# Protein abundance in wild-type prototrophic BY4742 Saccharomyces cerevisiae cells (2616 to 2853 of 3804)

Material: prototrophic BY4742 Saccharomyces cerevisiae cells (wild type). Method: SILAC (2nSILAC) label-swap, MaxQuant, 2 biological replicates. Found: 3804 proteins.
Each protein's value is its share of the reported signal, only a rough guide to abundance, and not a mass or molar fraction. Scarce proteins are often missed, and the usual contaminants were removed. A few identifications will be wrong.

GYP7: 6.9 ppm; YFH7: 6.9 ppm; PRS2: 6.8 ppm; YDR476C: 6.8 ppm; MRPL27: 6.8 ppm; ADI1: 6.8 ppm; YGR250C: 6.8 ppm; SHR3: 6.8 ppm; VPS53: 6.8 ppm; DPB2: 6.8 ppm; MRPL35: 6.8 ppm; PRP39: 6.8 ppm; POP5: 6.8 ppm; MET5: 6.8 ppm; VHT1: 6.8 ppm; SPO14: 6.7 ppm; CBF2: 6.7 ppm.
PSY2: 6.7 ppm; CDC36: 6.7 ppm; HRQ1: 6.7 ppm; PKH3: 6.7 ppm; SKN7: 6.7 ppm; APL3: 6.7 ppm; DCD1: 6.7 ppm; HNM1: 6.6 ppm; PXL1: 6.6 ppm; SUA5: 6.6 ppm; TRZ1: 6.6 ppm; PBP2: 6.6 ppm; SKI7: 6.6 ppm; ATP18: 6.6 ppm; MRX9: 6.6 ppm; ZNG1: 6.6 ppm; LTE1: 6.6 ppm.
NTA1: 6.5 ppm; BOL1: 6.5 ppm; INP54: 6.5 ppm; RTG3: 6.5 ppm; YGL185C: 6.5 ppm; YEH2: 6.5 ppm; NAM8: 6.5 ppm; RPC25: 6.5 ppm; CDC13: 6.5 ppm; YBL086C: 6.5 ppm; SIR2: 6.5 ppm; SRB2: 6.5 ppm; RPM2: 6.4 ppm; HIR2: 6.4 ppm; SDH7: 6.4 ppm; ROT1: 6.4 ppm; POP8: 6.4 ppm.
YBR287W: 6.4 ppm; PHA2: 6.4 ppm; THI80: 6.3 ppm; DSL1: 6.3 ppm; MOB1: 6.3 ppm; FAL1: 6.3 ppm; YDR262W: 6.3 ppm; GPN2: 6.3 ppm; MSS4: 6.3 ppm; GTR2: 6.3 ppm; GUP1: 6.3 ppm; NCR1: 6.3 ppm; YPR084W: 6.3 ppm; SHE2: 6.3 ppm; LCB3: 6.2 ppm; PAP2: 6.2 ppm; RIB2: 6.2 ppm.
YGR026W: 6.2 ppm; KTD1: 6.2 ppm; FMP10: 6.2 ppm; MRPS17: 6.2 ppm; MED8: 6.2 ppm; TY1B-GR3/TY1B-BR: 6.2 ppm; RHO2: 6.2 ppm; SEC6: 6.2 ppm; SGT1: 6.2 ppm; UBX4: 6.2 ppm; MUK1: 6.1 ppm; CDC27: 6.1 ppm; REC107: 6.1 ppm; VHS3: 6.1 ppm; PMT6: 6.1 ppm; JJJ1: 6.1 ppm; FUB1: 6.1 ppm.
GRR1: 6.1 ppm; VMA22: 6.1 ppm; CDC31: 6.1 ppm; YRB30: 6.1 ppm; YLR278C: 6.1 ppm; SAP30: 6.1 ppm; TPK2: 6.1 ppm; PPM2: 6.1 ppm; SMY1: 6 ppm; YGL108C: 6 ppm; EXO84: 6 ppm; YHR127W: 6 ppm; YDL012C: 6 ppm; GIS4: 6 ppm; HAA1: 6 ppm; YCS4: 6 ppm; RNH201: 6 ppm.
CSN12: 6 ppm; SSP120: 6 ppm; LAG1: 6 ppm; SPT20: 6 ppm; CSC1: 5.9 ppm; RSM10: 5.9 ppm; PFK26: 5.9 ppm; MGR3: 5.9 ppm; YRF1-8/YRF1-5/YRF1-1: 5.9 ppm; MIC26: 5.9 ppm; OXR1: 5.9 ppm; PPZ2: 5.9 ppm; UFE1: 5.9 ppm; PAH1: 5.9 ppm; MCM10: 5.9 ppm; NUT1: 5.9 ppm; SRN2: 5.9 ppm.
GID7: 5.9 ppm; DIG2: 5.9 ppm; BUD2: 5.9 ppm; PRP28: 5.8 ppm; YMR102C: 5.8 ppm; YDR391C: 5.8 ppm; MGS1: 5.8 ppm; RER2: 5.8 ppm; NAS2: 5.8 ppm; TRS85: 5.8 ppm; YPR010C-A: 5.7 ppm; PGD1: 5.7 ppm; SPC24: 5.7 ppm; MRPL6: 5.7 ppm; SDS3: 5.7 ppm; SCO2: 5.7 ppm; MRPL49: 5.7 ppm.
REX4: 5.7 ppm; RSM25: 5.7 ppm; HRD3: 5.7 ppm; YPI1: 5.7 ppm; DOG2/DOG1: 5.7 ppm; ECM25: 5.7 ppm; VPS75: 5.6 ppm; PHO23: 5.6 ppm; VID22: 5.6 ppm; TMC1: 5.6 ppm; RXT3: 5.6 ppm; BNA4: 5.6 ppm; ATG19: 5.6 ppm; YBL081W: 5.6 ppm; YUH1: 5.6 ppm; JAC1: 5.6 ppm; CUE3: 5.6 ppm.
MSF1: 5.5 ppm; SAM35: 5.5 ppm; RAD52: 5.5 ppm; THG1: 5.5 ppm; USE1: 5.5 ppm; UTP30: 5.5 ppm; MGR1: 5.5 ppm; PMD1: 5.5 ppm; TFC1: 5.5 ppm; TIP41: 5.5 ppm; RRP36: 5.5 ppm; MDL1: 5.5 ppm; SIN4: 5.5 ppm; YBR062C: 5.5 ppm; WTM2: 5.4 ppm; XKS1: 5.4 ppm; TPK3: 5.4 ppm.
PDE1: 5.4 ppm; PDE2: 5.4 ppm; RAD2: 5.4 ppm; KIP3: 5.4 ppm; VAM3: 5.4 ppm; EMC10: 5.4 ppm; YND1: 5.4 ppm; RAX1: 5.4 ppm; TMN2: 5.4 ppm; SAP1: 5.4 ppm; IPT1: 5.4 ppm; PTP1: 5.4 ppm; ZDS1: 5.4 ppm; YMR310C: 5.4 ppm; PHO11/PHO12: 5.4 ppm; ACE2: 5.3 ppm; YIL002W-A: 5.3 ppm.
RUP1: 5.3 ppm; LAM6: 5.3 ppm; SRO77: 5.3 ppm; VPS9: 5.3 ppm; VAR1: 5.3 ppm; BSP1: 5.3 ppm; PNG1: 5.3 ppm; AIM24: 5.3 ppm; PTC4: 5.3 ppm; IST1: 5.3 ppm; MSC1: 5.3 ppm; GEA1: 5.2 ppm; CEP3: 5.2 ppm; MZM1: 5.2 ppm; MRPL51: 5.2 ppm; ORC2: 5.2 ppm; RTK1: 5.2 ppm.
RPO41: 5.2 ppm; RCO1: 5.2 ppm; DSS1: 5.2 ppm; LRG1: 5.2 ppm; RDS2: 5.2 ppm; ERG28: 5.2 ppm; NPC2: 5.1 ppm; JIP4: 5.1 ppm; RAV1: 5.1 ppm; CMC1: 5.1 ppm; THP3: 5.1 ppm; YPL247C: 5.1 ppm; ERV41: 5.1 ppm; ZIM17: 5.1 ppm; UPF3: 5 ppm; URH1: 5 ppm; MRPL17: 5 ppm.
SPC19: 5 ppm; STE50: 5 ppm; ATG13: 5 ppm; VOA1: 5 ppm; KAR3: 5 ppm; PLP1: 5 ppm; APS1: 5 ppm; SYN8: 5 ppm; TSR3: 5 ppm; BDP1: 5 ppm; TFB3: 5 ppm; YMR130W: 5 ppm; FAD1: 5 ppm; YPR147C: 5 ppm; EKI1: 4.9 ppm; SIC1: 4.9 ppm; TRM13: 4.9 ppm.